Fecal polar metabolites (negative ion mode) in epileptic dogs after three months on a medium-chain triglyceride diet versus before

Dogs with drug-resistant idiopathic epilepsy were fed a diet enriched in medium-chain triglycerides (MCT) for three months. MCT are fats built from fatty acids 6–12 carbons long. They are absorbed directly into the portal blood, oxidised quickly in the liver and promote ketone body production, which is why they are used as a dietary approach to epilepsy. Feces from the same dogs were compared at the end of the trial and at baseline, when all dogs had eaten an identical maintenance diet, using a targeted negative-mode LC–MS panel.

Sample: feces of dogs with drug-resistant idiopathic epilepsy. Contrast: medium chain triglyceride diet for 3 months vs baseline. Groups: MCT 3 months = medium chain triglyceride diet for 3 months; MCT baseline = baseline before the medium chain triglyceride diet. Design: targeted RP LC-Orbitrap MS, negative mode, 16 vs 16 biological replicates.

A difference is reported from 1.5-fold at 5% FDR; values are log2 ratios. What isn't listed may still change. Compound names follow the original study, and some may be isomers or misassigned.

Of 30 compounds compared, none was higher and 2 lower in “MCT 3 months” than in “MCT baseline”.

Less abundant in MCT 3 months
- N-Acetylaspartic acid  -1.8
- 3-Hydroxy-3-methylglutaric acid  -1.0

N-acetylaspartic acid and 3-hydroxy-3-methylglutaric acid are both lower after the MCT diet. 3-Hydroxy-3-methylglutarate is related to the HMG-CoA step of ketogenesis and leucine breakdown. This is a before-and-after comparison within the same dogs, so it also captures any change that comes simply from time or the switch away from the maintenance diet.